**Protein disulfide-isomerase A5 (PDIA5), Bos taurus**

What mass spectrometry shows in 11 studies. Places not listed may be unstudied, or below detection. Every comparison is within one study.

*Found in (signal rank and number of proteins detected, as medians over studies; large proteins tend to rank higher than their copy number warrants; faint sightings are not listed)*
- testis [no. 120 of 4400 (1 study)]
- 8-12 cell embryo [no. 290 of 1600 (1 study)]
- 4-6 cell embryo [no. 310 of 1600 (1 study)]
- embryo [no. 510 of 1700 (1 study)]
- oocytes [no. 380 of 840 (1 study)]
- anterior pituitary [no. 900 of 3800 (1 study)]
- arcuate nucleus [no. 1100 of 4300 (1 study)]
- cumulus cells [no. 830 of 2100 (1 study)]
- corpus luteum [no. 810 of 1700 (1 study)]
- granulosa cells [no. 1400 of 4100 (1 study)]
- blastocyst [no. 1000 of 2000 (1 study)]
- kidney [no. 2300 of 5200 (1 study)]
- myoblasts [no. 2400 of 4800 (1 study)]

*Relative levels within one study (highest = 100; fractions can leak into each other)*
- 8-12 cell embryo 100, 4-6 cell embryo 93, blastocyst 36

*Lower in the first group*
- corpus luteum of German Fleckvieh dairy cows | pregnancy month >7 vs month 1-2 | quantified only in Pregnancy mo 1-2 (n=8)
- pools of 4 in vivo-developed embryos from Holstein donor cows | blastocyst vs 8-12 cell stage | 4-fold (n=4)